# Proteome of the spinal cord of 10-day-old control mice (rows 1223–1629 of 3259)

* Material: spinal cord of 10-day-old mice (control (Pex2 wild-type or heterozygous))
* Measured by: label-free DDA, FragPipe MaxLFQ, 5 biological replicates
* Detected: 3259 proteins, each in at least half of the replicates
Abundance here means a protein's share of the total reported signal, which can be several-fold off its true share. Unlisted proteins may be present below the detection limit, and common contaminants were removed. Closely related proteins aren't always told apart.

1223. Eukaryotic peptide chain release factor GTP-binding subunit ERF3A (Gspt1); 100 ppm
1224. PH and SEC7 domain-containing protein 3 (Psd3); 100 ppm
1225. Protein transport protein Sec61 subunit beta (Sec61b); 100 ppm
1226. Developmentally-regulated GTP-binding protein 2 (Drg2); 100 ppm
1227. Acyl-coenzyme A thioesterase MBLAC2 (Mblac2); 100 ppm
1228. AP2-associated protein kinase 1 (Aak1); 100 ppm
1229. Translocon-associated protein subunit alpha (Ssr1); 100 ppm
1230. Integrin beta-1 (Itgb1); 100 ppm
1231. Monoglyceride lipase (Mgll); 100 ppm
1232. Serine/threonine-protein phosphatase 2A 56 kDa regulatory subunit epsilon isoform (Ppp2r5e); 99 ppm
1233. Interleukin enhancer-binding factor 3 (Ilf3); 99 ppm
1234. Histone-binding protein RBBP4 (Rbbp4); 99 ppm
1235. Pyridoxal-dependent decarboxylase domain-containing protein 1 (Pdxdc1); 99 ppm
1236. Guanine nucleotide-binding protein G(i) subunit alpha-3 (Gnai3); 99 ppm
1237. (E3-independent) E2 ubiquitin-conjugating enzyme UBE2O (Ube2o); 99 ppm
1238. Caspase-3 (Casp3); 99 ppm
1239. Serpin B6 (Serpinb6); 99 ppm
1240. Coatomer subunit delta (Arcn1); 99 ppm
1241. NADH-ubiquinone oxidoreductase chain 5 (Mtnd5); 99 ppm
1242. Nesprin-1 (Syne1); 99 ppm
1243. Putative adenosylhomocysteinase 3 (Ahcyl2); 99 ppm
1244. Phosphatidylinositol-binding clathrin assembly protein (Picalm); 99 ppm
1245. Crk-like protein (Crkl); 99 ppm
1246. Vacuolar protein sorting-associated protein 26A (Vps26a); 99 ppm
1247. Acetyl-coenzyme A synthetase, cytoplasmic (Acss2); 98 ppm
1248. SEC14 domain and spectrin repeat-containing protein 1 (Sestd1); 98 ppm
1249. Methionine aminopeptidase 2 (Metap2); 98 ppm
1250. Transcription factor BTF3 (Btf3); 98 ppm
1251. Ribosome-binding protein 1 (Rrbp1); 98 ppm
1252. GMP synthase [glutamine-hydrolyzing] (Gmps); 98 ppm
1253. ADP-ribosylation factor-like protein 1 (Arl1); 97 ppm
1254. Large ribosomal subunit protein eL42 (Rpl36a); 97 ppm
1255. CDP-diacylglycerol--inositol 3-phosphatidyltransferase (Cdipt); 97 ppm
1256. Ciliary neurotrophic factor receptor subunit alpha (Cntfr); 97 ppm
1257. Far upstream element-binding protein 2 (Khsrp); 97 ppm
1258. Testican-2 (Spock2); 97 ppm
1259. Glucose 1,6-bisphosphate synthase (Pgm2l1); 97 ppm
1260. cAMP-dependent protein kinase type I-beta regulatory subunit (Prkar1b); 97 ppm
1261. Phosphatidylinositol 5-phosphate 4-kinase type-2 beta (Pip4k2b); 96 ppm
1262. DNA damage-binding protein 1 (Ddb1); 96 ppm
1263. EH domain-containing protein 3 (Ehd3); 96 ppm
1264. Prefoldin subunit 2 (Pfdn2); 95 ppm
1265. RNA-binding protein FXR2 (Fxr2); 95 ppm
1266. EF-hand domain-containing protein D2 (Efhd2); 95 ppm
1267. Amyloid-beta precursor protein (App); 95 ppm
1268. NADPH--cytochrome P450 reductase (Por); 95 ppm
1269. DAZ-associated protein 1 (Dazap1); 95 ppm
1270. Glutathione peroxidase 1 (Gpx1); 95 ppm
1271. UPF0598 protein C8orf82 homolog (Q8VE95); 95 ppm
1272. Proteasome subunit beta type-2 (Psmb2); 94 ppm
1273. Transferrin receptor protein 1 (Tfrc); 94 ppm
1274. Acyl-CoA 6-desaturase (Fads2); 94 ppm
1275. Peripheral plasma membrane protein CASK (Cask); 94 ppm
1276. ATP-dependent RNA helicase DHX15 (Dhx15); 94 ppm
1277. AP-3 complex subunit mu-2 (Ap3m2); 94 ppm
1278. Fatty acid CoA ligase Acsl3 (Acsl3); 94 ppm
1279. Hydroxyacylglutathione hydrolase, mitochondrial (Hagh); 94 ppm
1280. Neuronal cell adhesion molecule (Nrcam); 94 ppm
1281. General vesicular transport factor p115 (Uso1); 94 ppm
1282. Eukaryotic translation initiation factor 3 subunit L (Eif3l); 94 ppm
1283. ADP-ribosylation factor GTPase-activating protein 1 (Arfgap1); 94 ppm
1284. Leukotriene A-4 hydrolase (Lta4h); 93 ppm
1285. Cytoplasmic dynein 1 intermediate chain 1 (Dync1i1); 93 ppm
1286. Eukaryotic translation initiation factor 3 subunit H (Eif3h); 93 ppm
1287. Thioredoxin reductase 1, cytoplasmic (Txnrd1); 93 ppm
1288. 3-hydroxyisobutyrate dehydrogenase, mitochondrial (Hibadh); 93 ppm
1289. ProSAAS (Pcsk1n); 93 ppm
1290. Zinc finger ZZ-type and EF-hand domain-containing protein 1 (Zzef1); 93 ppm
1291. Ras-related protein Rab-31 (Rab31); 93 ppm
1292. Transcription elongation factor A protein-like 5 (Tceal5); 93 ppm
1293. DnaJ homolog subfamily A member 2 (Dnaja2); 93 ppm
1294. U1 small nuclear ribonucleoprotein A (Snrpa); 92 ppm
1295. THO complex subunit 4 (Alyref); 92 ppm
1296. Sorting nexin-2 (Snx2); 92 ppm
1297. Retinol-binding protein 1 (Rbp1); 92 ppm
1298. Tumor protein D54 (Tpd52l2); 92 ppm
1299. Isocitrate dehydrogenase [NADP], mitochondrial (Idh2); 92 ppm
1300. Prefoldin subunit 3 (Vbp1); 92 ppm
1301. Ubiquitin recognition factor in ER-associated degradation protein 1 (Ufd1); 92 ppm
1302. Guanine nucleotide-binding protein G(z) subunit alpha (Gnaz); 92 ppm
1303. Cation-dependent mannose-6-phosphate receptor (M6pr); 92 ppm
1304. Protein FAM162A (Fam162a); 91 ppm
1305. Lupus La protein homolog (Ssb); 91 ppm
1306. Receptor expression-enhancing protein 5 (Reep5); 91 ppm
1307. Phenylalanine--tRNA ligase beta subunit (Farsb); 91 ppm
1308. Tetraspanin-7 (Tspan7); 91 ppm
1309. Retinal rod rhodopsin-sensitive cGMP 3',5'-cyclic phosphodiesterase subunit delta (Pde6d); 91 ppm
1310. Heterogeneous nuclear ribonucleoprotein L-like (Hnrnpll); 91 ppm
1311. Mitochondrial import inner membrane translocase subunit TIM50 (Timm50); 91 ppm
1312. STE20/SPS1-related proline-alanine-rich protein kinase (Stk39); 91 ppm
1313. Arginine--tRNA ligase, cytoplasmic (Rars1); 91 ppm
1314. Aminoacyl tRNA synthase complex-interacting multifunctional protein 2 (Aimp2); 91 ppm
1315. Serine/threonine-protein kinase PAK 3 (Pak3); 91 ppm
1316. ATP-dependent (S)-NAD(P)H-hydrate dehydratase (Naxd); 91 ppm
1317. Threonine--tRNA ligase 1, cytoplasmic (Tars1); 90 ppm
1318. Heat shock protein 75 kDa, mitochondrial (Trap1); 90 ppm
1319. Katanin p80 WD40 repeat-containing subunit B1 (Katnb1); 90 ppm
1320. N-acylneuraminate cytidylyltransferase (Cmas); 90 ppm
1321. S-phase kinase-associated protein 1 (Skp1); 90 ppm
1322. Biliverdin reductase A (Blvra); 90 ppm
1323. ATP-binding cassette sub-family E member 1 (Abce1); 90 ppm
1324. Erlin-2 (Erlin2); 90 ppm
1325. Astrocytic phosphoprotein PEA-15 (Pea15); 90 ppm
1326. Surfeit locus protein 4 (Surf4); 90 ppm
1327. MOB-like protein phocein (Mob4); 90 ppm
1328. 1-acyl-sn-glycerol-3-phosphate acyltransferase delta (Agpat4); 90 ppm
1329. Protein LYRIC (Mtdh); 89 ppm
1330. Galectin-1 (Lgals1); 89 ppm
1331. Collagen alpha-1(I) chain (Col1a1); 89 ppm
1332. E3 ubiquitin-protein ligase CHIP (Stub1); 89 ppm
1333. Neuroligin-3 (Nlgn3); 89 ppm
1334. Glycerol kinase (Gk); 89 ppm
1335. Mesencephalic astrocyte-derived neurotrophic factor (Manf); 89 ppm
1336. Acylphosphatase-1 (Acyp1); 89 ppm
1337. Endoplasmic reticulum junction formation protein lunapark (Lnpk); 89 ppm
1338. MICOS complex subunit Mic25 (Chchd6); 89 ppm
1339. Eukaryotic initiation factor 4A-III (Eif4a3); 89 ppm
1340. CaM kinase-like vesicle-associated protein (Camkv); 88 ppm
1341. Titin (Ttn); 88 ppm
1342. Programmed cell death protein 10 (Pdcd10); 88 ppm
1343. 26S proteasome non-ATPase regulatory subunit 13 (Psmd13); 88 ppm
1344. Enoyl-CoA delta isomerase 2 (Eci2); 88 ppm
1345. Adenylosuccinate synthetase isozyme 2 (Adss2); 88 ppm
1346. Acetyl-CoA carboxylase 1 (Acaca); 88 ppm
1347. GTP-binding protein Di-Ras1 (Diras1); 88 ppm
1348. Glutamate receptor 2 (Gria2); 87 ppm
1349. Mitochondrial disaggregase (Clpb); 87 ppm
1350. Cleavage and polyadenylation specificity factor subunit 5 (Nudt21); 87 ppm
1351. Tripartite motif-containing protein 2 (Trim2); 87 ppm
1352. ADP-ribosylation factor 6 (Arf6); 87 ppm
1353. Aflatoxin B1 aldehyde reductase member 2 (Akr7a2); 87 ppm
1354. Palmitoyl-protein thioesterase 1 (Ppt1); 87 ppm
1355. Carboxypeptidase E (Cpe); 87 ppm
1356. Protein NDRG1 (Ndrg1); 87 ppm
1357. Nicotinamide phosphoribosyltransferase (Nampt); 86 ppm
1358. Ethanolamine-phosphate cytidylyltransferase (Pcyt2); 86 ppm
1359. Xaa-Pro aminopeptidase 1 (Xpnpep1); 86 ppm
1360. Insulin-degrading enzyme (Ide); 86 ppm
1361. Oxidation resistance protein 1 (Oxr1); 86 ppm
1362. ADP-ribosylhydrolase ARH1 (Adprh); 85 ppm
1363. Ras-related protein Rab-35 (Rab35); 85 ppm
1364. Eukaryotic translation initiation factor 3 subunit C (Eif3c); 85 ppm
1365. Outer mitochondrial transmembrane helix translocase (Atad1); 85 ppm
1366. Protein FAM98B (Fam98b); 85 ppm
1367. Solute carrier family 2, facilitated glucose transporter member 1 (Slc2a1); 85 ppm
1368. Inactive dipeptidyl peptidase 10 (Dpp10); 85 ppm
1369. Apolipoprotein A-IV (Apoa4); 84 ppm
1370. Translin (Tsn); 84 ppm
1371. Signal peptidase complex subunit 1 (Spcs1); 84 ppm
1372. Programmed cell death 6-interacting protein (Pdcd6ip); 84 ppm
1373. U1 small nuclear ribonucleoprotein 70 kDa (Snrnp70); 84 ppm
1374. Protein SGT1 homolog (Sugt1); 84 ppm
1375. Spermine synthase (Sms); 84 ppm
1376. Protein arginine N-methyltransferase 5 (Prmt5); 84 ppm
1377. Ubiquitin carboxyl-terminal hydrolase 9X (Usp9x); 84 ppm
1378. Kinectin (Ktn1); 84 ppm
1379. Acylamino-acid-releasing enzyme (Apeh); 84 ppm
1380. Fatty acid 2-hydroxylase (Fa2h); 84 ppm
1381. Tetratricopeptide repeat protein 9A (Ttc9); 84 ppm
1382. Plexin-A4 (Plxna4); 84 ppm
1383. Adenosine kinase (Adk); 84 ppm
1384. SH3-containing GRB2-like protein 3-interacting protein 1 (Sgip1); 84 ppm
1385. Acyl-coenzyme A thioesterase THEM4 (Them4); 84 ppm
1386. ELKS/Rab6-interacting/CAST family member 1 (Erc1); 84 ppm
1387. Glutamine--tRNA ligase (Qars1); 84 ppm
1388. B-cell receptor-associated protein 31 (Bcap31); 84 ppm
1389. Disintegrin and metalloproteinase domain-containing protein 22 (Adam22); 84 ppm
1390. Alpha-aminoadipic semialdehyde dehydrogenase (Aldh7a1); 84 ppm
1391. Poly(rC)-binding protein 3 (Pcbp3); 83 ppm
1392. Fibronectin type III and SPRY domain-containing protein 1 (Fsd1); 83 ppm
1393. Cell cycle control protein 50A (Tmem30a); 83 ppm
1394. Lamin-B2 (Lmnb2); 83 ppm
1395. NADH dehydrogenase [ubiquinone] 1 alpha subcomplex assembly factor 2 (Ndufaf2); 83 ppm
1396. Dynactin subunit 4 (Dctn4); 83 ppm
1397. Lysophospholipase D GDPD1 (Gdpd1); 83 ppm
1398. SUMO-activating enzyme subunit 2 (Uba2); 83 ppm
1399. Ras GTPase-activating protein-binding protein 1 (G3bp1); 83 ppm
1400. Mannose-6-phosphate isomerase (Mpi); 83 ppm
1401. Delta(24)-sterol reductase (Dhcr24); 83 ppm
1402. Protein ERGIC-53 (Lman1); 83 ppm
1403. Long-chain-fatty-acid--CoA ligase 1 (Acsl1); 82 ppm
1404. Histone deacetylase 2 (Hdac2); 82 ppm
1405. D-aminoacyl-tRNA deacylase 1 (Dtd1); 82 ppm
1406. Importin-5 (Ipo5); 82 ppm
1407. Neurolysin, mitochondrial (Nln); 82 ppm
1408. Alpha-fetoprotein (Afp); 82 ppm
1409. Pyridoxal phosphate homeostasis protein (Plpbp); 82 ppm
1410. von Willebrand factor A domain-containing protein 5A (Vwa5a); 82 ppm
1411. Protein lin-7 homolog C (Lin7c); 82 ppm
1412. Heat shock-related 70 kDa protein 2 (Hspa2); 82 ppm
1413. WW domain-binding protein 2 (Wbp2); 82 ppm
1414. Kinesin-like protein KIF21A (Kif21a); 82 ppm
1415. Glutamate receptor 4 (Gria4); 82 ppm
1416. Prenylcysteine oxidase 1 (Pcyox1); 82 ppm
1417. Splicing factor 3B subunit 3 (Sf3b3); 82 ppm
1418. Plasma membrane calcium-transporting ATPase 4 (Atp2b4); 81 ppm
1419. Gamma-aminobutyric acid type B receptor subunit 1 (Gabbr1); 81 ppm
1420. Long-chain fatty acid transport protein 4 (Slc27a4); 81 ppm
1421. Eukaryotic translation initiation factor 5 (Eif5); 81 ppm
1422. Glutathione S-transferase LANCL1 (Lancl1); 81 ppm
1423. Coronin-1B (Coro1b); 81 ppm
1424. Glyoxylate reductase/hydroxypyruvate reductase (Grhpr); 81 ppm
1425. Casein kinase II subunit beta (Csnk2b); 81 ppm
1426. Sodium- and chloride-dependent taurine transporter (Slc6a6); 81 ppm
1427. Mitogen-activated protein kinase 9 (Mapk9); 81 ppm
1428. 3-hydroxyisobutyryl-CoA hydrolase, mitochondrial (Hibch); 81 ppm
1429. Glutaredoxin-1 (Glrx); 80 ppm
1430. Unconventional myosin-VI (Myo6); 80 ppm
1431. Eukaryotic translation initiation factor 3 subunit J-A (Eif3j1); 80 ppm
1432. Elongator complex protein 3 (Elp3); 80 ppm
1433. Atlastin-1 (Atl1); 80 ppm
1434. Liprin-alpha-3 (Ppfia3); 80 ppm
1435. DDB1- and CUL4-associated factor 7 (Dcaf7); 80 ppm
1436. Zinc finger C2HC domain-containing protein 1A (Zc2hc1a); 80 ppm
1437. Asparagine synthetase [glutamine-hydrolyzing] (Asns); 80 ppm
1438. NHP2-like protein 1 (Snu13); 80 ppm
1439. Adipocyte plasma membrane-associated protein (Apmap); 80 ppm
1440. High mobility group protein B3 (Hmgb3); 80 ppm
1441. Serine/threonine-protein phosphatase 5 (Ppp5c); 80 ppm
1442. Dynactin subunit 6 (Dctn6); 80 ppm
1443. Putative lipid scramblase CLPTM1 (Clptm1); 80 ppm
1444. Eukaryotic translation initiation factor 4E (Eif4e); 80 ppm
1445. Dehydrogenase/reductase SDR family member 1 (Dhrs1); 79 ppm
1446. G protein-regulated inducer of neurite outgrowth 1 (Gprin1); 79 ppm
1447. Ceruloplasmin (Cp); 79 ppm
1448. [Pyruvate dehydrogenase (acetyl-transferring)] kinase isozyme 3, mitochondrial (Pdk3); 79 ppm
1449. Phenylalanine--tRNA ligase alpha subunit (Farsa); 79 ppm
1450. Guanine nucleotide-binding protein subunit beta-5 (Gnb5); 79 ppm
1451. FUN14 domain-containing protein 2 (Fundc2); 79 ppm
1452. Cell adhesion molecule 1 (Cadm1); 79 ppm
1453. ADP-ribosylation factor-like protein 2 (Arl2); 79 ppm
1454. SUMO-conjugating enzyme UBC9 (Ube2i); 79 ppm
1455. E3 ubiquitin-protein ligase NEDD4 (Nedd4); 79 ppm
1456. Rho GTPase-activating protein 1 (Arhgap1); 79 ppm
1457. Endophilin-B1 (Sh3glb1); 79 ppm
1458. Proteasome activator complex subunit 1 (Psme1); 79 ppm
1459. Regulator of nonsense transcripts 1 (Upf1); 78 ppm
1460. Triple functional domain protein (Trio); 78 ppm
1461. Glucose-6-phosphate 1-dehydrogenase X (G6pdx); 78 ppm
1462. Sodium-coupled neutral amino acid transporter 3 (Slc38a3); 78 ppm
1463. Dolichyl-diphosphooligosaccharide--protein glycosyltransferase subunit STT3A (Stt3a); 78 ppm
1464. Large ribosomal subunit protein uL23m (Mrpl23); 78 ppm
1465. Voltage-dependent calcium channel subunit alpha-2/delta-1 (Cacna2d1); 78 ppm
1466. Protein VAC14 homolog (Vac14); 78 ppm
1467. Sorting nexin-12 (Snx12); 78 ppm
1468. Enolase-phosphatase E1 (Enoph1); 78 ppm
1469. Dynactin subunit 3 (Dctn3); 78 ppm
1470. MYG1 exonuclease (Myg1); 78 ppm
1471. GTP:AMP phosphotransferase AK3, mitochondrial (Ak3); 78 ppm
1472. Eukaryotic translation initiation factor 2 subunit 2 (Eif2s2); 78 ppm
1473. Protein PALS2 (Pals2); 78 ppm
1474. Eukaryotic translation initiation factor 6 (Eif6); 77 ppm
1475. Ras-related protein Rab-21 (Rab21); 77 ppm
1476. Calcium/calmodulin-dependent protein kinase type IV (Camk4); 77 ppm
1477. Isoleucine--tRNA ligase, cytoplasmic (Iars1); 77 ppm
1478. IgLON family member 5 (Iglon5); 77 ppm
1479. Receptor expression-enhancing protein 1 (Reep1); 77 ppm
1480. Phosphoribosyl pyrophosphate synthase-associated protein 1 (Prpsap1); 77 ppm
1481. Kinesin heavy chain isoform 5C (Kif5c); 77 ppm
1482. Adipose-secreted signaling protein (Adissp); 77 ppm
1483. Aldose reductase-related protein 2 (Akr1b8); 77 ppm
1484. Cysteine and histidine-rich domain-containing protein 1 (Chordc1); 77 ppm
1485. Glutamate--cysteine ligase regulatory subunit (Gclm); 77 ppm
1486. Ribosomal protein S6 kinase alpha-2 (Rps6ka2); 77 ppm
1487. ER membrane protein complex subunit 2 (Emc2); 77 ppm
1488. Rap1 GTPase-activating protein 1 (Rap1gap); 77 ppm
1489. Phospholipid phosphatase 3 (Plpp3); 77 ppm
1490. Eukaryotic translation initiation factor 3 subunit G (Eif3g); 77 ppm
1491. Huntingtin-interacting protein 1-related protein (Hip1r); 76 ppm
1492. Mitochondrial amidoxime reducing component 2 (Mtarc2); 76 ppm
1493. Inter-alpha-trypsin inhibitor heavy chain H2 (Itih2); 76 ppm
1494. 55 kDa erythrocyte membrane protein (Mpp1); 76 ppm
1495. Advillin (Avil); 76 ppm
1496. Apoptosis inhibitor 5 (Api5); 76 ppm
1497. Acyl-coenzyme A thioesterase 13 (Acot13); 76 ppm
1498. Leucine--tRNA ligase, cytoplasmic (Lars1); 76 ppm
1499. SLIT-ROBO Rho GTPase-activating protein 3 (Srgap3); 76 ppm
1500. Phosphatidylinositol transfer protein beta isoform (Pitpnb); 76 ppm
1501. Probable phospholipid-transporting ATPase IIA (Atp9a); 76 ppm
1502. Ubiquitin-like modifier-activating enzyme 5 (Uba5); 76 ppm
1503. Mitochondrial import inner membrane translocase subunit Tim13 (Timm13); 76 ppm
1504. Thioredoxin domain-containing protein 5 (Txndc5); 76 ppm
1505. Ankyrin-1 (Ank1); 76 ppm
1506. GTP-binding protein Di-Ras2 (Diras2); 75 ppm
1507. Jupiter microtubule associated homolog 2 (Jpt2); 75 ppm
1508. 26S proteasome non-ATPase regulatory subunit 5 (Psmd5); 75 ppm
1509. Tubulin-specific chaperone D (Tbcd); 75 ppm
1510. IQ motif and SEC7 domain-containing protein 1 (Iqsec1); 75 ppm
1511. Potassium voltage-gated channel subfamily A member 1 (Kcna1); 75 ppm
1512. Glucosamine-6-phosphate deaminase 1 (Gnpda1); 75 ppm
1513. Neurobeachin (Nbea); 75 ppm
1514. Enoyl-CoA delta isomerase 1, mitochondrial (Eci1); 75 ppm
1515. Membrane-associated progesterone receptor component 2 (Pgrmc2); 75 ppm
1516. Retinol dehydrogenase 11 (Rdh11); 74 ppm
1517. Glutamate decarboxylase 1 (Gad1); 74 ppm
1518. Propionyl-CoA carboxylase beta chain, mitochondrial (Pccb); 74 ppm
1519. Fermitin family homolog 2 (Fermt2); 74 ppm
1520. High mobility group protein B2 (Hmgb2); 74 ppm
1521. Matrilin-4 (Matn4); 74 ppm
1522. Neurexin-1 (Nrxn1); 74 ppm
1523. Sorting nexin-27 (Snx27); 73 ppm
1524. Filamin-C (Flnc); 73 ppm
1525. Dolichol-phosphate mannosyltransferase subunit 1 (Dpm1); 73 ppm
1526. Methylosome protein WDR77 (Wdr77); 73 ppm
1527. GPI inositol-deacylase (Pgap1); 73 ppm
1528. Protein canopy homolog 2 (Cnpy2); 73 ppm
1529. RuvB-like 2 (Ruvbl2); 73 ppm
1530. OCIA domain-containing protein 1 (Ociad1); 73 ppm
1531. Calcium uniporter protein, mitochondrial (Mcu); 72 ppm
1532. 6-phosphofructo-2-kinase/fructose-2,6-bisphosphatase 2 (Pfkfb2); 72 ppm
1533. Cadherin-2 (Cdh2); 72 ppm
1534. Ubiquitin-like protein NEDD8 (Nedd8); 72 ppm
1535. Exportin-1 (Xpo1); 72 ppm
1536. Short-chain specific acyl-CoA dehydrogenase, mitochondrial (Acads); 72 ppm
1537. Pyrroline-5-carboxylate reductase 3 (Pycr3); 72 ppm
1538. Protein bassoon (Bsn); 72 ppm
1539. Translation machinery-associated protein 7 (Tma7); 72 ppm
1540. Ferrochelatase, mitochondrial (Fech); 72 ppm
1541. E3 ubiquitin-protein ligase Itchy (Itch); 72 ppm
1542. Heme oxygenase 2 (Hmox2); 72 ppm
1543. Microtubule-actin cross-linking factor 1, isoforms 1/2/3/4 (Macf1); 71 ppm
1544. Neurabin-2 (Ppp1r9b); 71 ppm
1545. WD repeat-containing protein 37 (Wdr37); 71 ppm
1546. Synaptophysin-like protein 1 (Sypl1); 71 ppm
1547. Dual specificity calcium/calmodulin-dependent 3',5'-cyclic nucleotide phosphodiesterase 1B (Pde1b); 71 ppm
1548. Oxysterol-binding protein 1 (Osbp); 71 ppm
1549. U6 snRNA-associated Sm-like protein LSm2 (Lsm2); 71 ppm
1550. Jouberin (Ahi1); 71 ppm
1551. Tripeptidyl-peptidase 1 (Tpp1); 71 ppm
1552. Neuroligin-2 (Nlgn2); 71 ppm
1553. Elongation factor Ts, mitochondrial (Tsfm); 71 ppm
1554. Protein transport protein Sec61 subunit alpha isoform 1 (Sec61a1); 71 ppm
1555. RNA-binding protein 8A (Rbm8a); 71 ppm
1556. Vitamin D-binding protein (Gc); 71 ppm
1557. Lysosome-associated membrane glycoprotein 2 (Lamp2); 70 ppm
1558. Aspartoacylase (Aspa); 70 ppm
1559. Arf-GAP with GTPase, ANK repeat and PH domain-containing protein 3 (Agap3); 70 ppm
1560. Myomegalin (Pde4dip); 70 ppm
1561. Fibronectin (Fn1); 70 ppm
1562. Cytochrome c oxidase subunit 5A, mitochondrial (Cox5a); 70 ppm
1563. Myosin-14 (Myh14); 70 ppm
1564. Chloride intracellular channel protein 1 (Clic1); 70 ppm
1565. Lon protease homolog, mitochondrial (Lonp1); 70 ppm
1566. Dolichyl-diphosphooligosaccharide--protein glycosyltransferase subunit STT3B (Stt3b); 70 ppm
1567. Vacuolar protein sorting-associated protein 4A (Vps4a); 70 ppm
1568. Propionyl-CoA carboxylase alpha chain, mitochondrial (Pcca); 70 ppm
1569. Glia-derived nexin (Serpine2); 70 ppm
1570. LRP chaperone MESD (Mesd); 70 ppm
1571. E3 ubiquitin-protein ligase RNF14 (Rnf14); 70 ppm
1572. Vacuole membrane protein 1 (Vmp1); 70 ppm
1573. Aminopeptidase B (Rnpep); 69 ppm
1574. Protein O-GlcNAcase (Oga); 69 ppm
1575. 26S proteasome non-ATPase regulatory subunit 14 (Psmd14); 69 ppm
1576. Sushi domain-containing protein 2 (Susd2); 69 ppm
1577. Prostaglandin reductase-3 (Ptgr3); 69 ppm
1578. Argininosuccinate lyase (Asl); 69 ppm
1579. Guanylate kinase (Guk1); 69 ppm
1580. CLIP-associating protein 1 (Clasp1); 69 ppm
1581. Coxsackievirus and adenovirus receptor homolog (Cxadr); 69 ppm
1582. Dynein light chain roadblock-type 1 (Dynlrb1); 69 ppm
1583. Phosphatidylserine synthase 1 (Ptdss1); 69 ppm
1584. Aldehyde dehydrogenase family 3 member A2 (Aldh3a2); 69 ppm
1585. H(+)/Cl(-) exchange transporter 6 (Clcn6); 69 ppm
1586. Glycogen synthase kinase-3 alpha (Gsk3a); 69 ppm
1587. m7GpppX diphosphatase (Dcps); 69 ppm
1588. Chondroitin sulfate proteoglycan 5 (Cspg5); 69 ppm
1589. Tumor susceptibility gene 101 protein (Tsg101); 69 ppm
1590. Translation initiation factor eIF2B subunit epsilon (Eif2b5); 69 ppm
1591. Phosphoacetylglucosamine mutase (Pgm3); 69 ppm
1592. NIF3-like protein 1 (Nif3l1); 68 ppm
1593. Density-regulated protein (Denr); 68 ppm
1594. Microtubule cross-linking factor 3 (Mtcl3); 68 ppm
1595. Fatty acid-binding protein, adipocyte (Fabp4); 68 ppm
1596. Kinesin-like protein KIF1A (Kif1a); 68 ppm
1597. Centrosomal protein of 170 kDa (Cep170); 68 ppm
1598. Clusterin (Clu); 68 ppm
1599. Ubiquitin-associated protein 2-like (Ubap2l); 68 ppm
1600. ATP synthase peripheral stalk subunit F6, mitochondrial (Atp5pf); 68 ppm
1601. Phospholipase A-2-activating protein (Plaa); 68 ppm
1602. AP-3 complex subunit mu-1 (Ap3m1); 68 ppm
1603. Elongation factor-like GTPase 1 (Efl1); 68 ppm
1604. NADH dehydrogenase [ubiquinone] iron-sulfur protein 8, mitochondrial (Ndufs8); 68 ppm
1605. Diphosphomevalonate decarboxylase (Mvd); 68 ppm
1606. Hepatocyte growth factor-regulated tyrosine kinase substrate (Hgs); 68 ppm
1607. Synaptotagmin-12 (Syt12); 67 ppm
1608. Serine/threonine-protein kinase PAK 2 (Pak2); 67 ppm
1609. Cleavage and polyadenylation specificity factor subunit 6 (Cpsf6); 67 ppm
1610. Ubiquitin-like-conjugating enzyme ATG3 (Atg3); 67 ppm
1611. BRI3-binding protein (Bri3bp); 67 ppm
1612. Leucine-rich repeat LGI family member 3 (Lgi3); 67 ppm
1613. Protein AMBP (Ambp); 67 ppm
1614. Mitochondrial adenyl nucleotide antiporter SLC25A25 (Slc25a25); 67 ppm
1615. U6 snRNA-associated Sm-like protein LSm4 (Lsm4); 67 ppm
1616. Serine/threonine-protein phosphatase PGAM5, mitochondrial (Pgam5); 67 ppm
1617. Adenylosuccinate lyase (Adsl); 67 ppm
1618. Protein transport protein Sec16A (Sec16a); 67 ppm
1619. Glycine amidinotransferase, mitochondrial (Gatm); 67 ppm
1620. Mitochondrial fission factor (Mff); 67 ppm
1621. Dystrophia myotonica WD repeat-containing protein (Dmwd); 67 ppm
1622. G-protein-signaling modulator 1 (Gpsm1); 67 ppm
1623. Delta(3,5)-Delta(2,4)-dienoyl-CoA isomerase, mitochondrial (Ech1); 67 ppm
1624. Ras-related protein Rab-8B (Rab8b); 67 ppm
1625. Cold shock domain-containing protein E1 (Csde1); 67 ppm
1626. Splicing factor 1 (Sf1); 66 ppm
1627. Myelin-associated oligodendrocyte basic protein (Mobp); 66 ppm
1628. Inositol polyphosphate 1-phosphatase (Inpp1); 66 ppm
1629. 3-beta-hydroxysteroid-Delta(8),Delta(7)-isomerase (Ebp); 66 ppm